Macaca fascicularis DYNC1I1 (Dynein cytoplasmic 1 intermediate chain 1)

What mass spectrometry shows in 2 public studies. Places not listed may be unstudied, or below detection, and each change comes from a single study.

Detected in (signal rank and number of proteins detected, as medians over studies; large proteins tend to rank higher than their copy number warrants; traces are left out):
• cerebral cortex [#640 of 5300 (1 study)]
• spinal cord [#750 of 5200 (1 study)]

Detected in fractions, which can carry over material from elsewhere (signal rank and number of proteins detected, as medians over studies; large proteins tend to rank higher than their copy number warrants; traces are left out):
• cerebral cortex, synaptosomes [#1700 of 7900 (1 study)]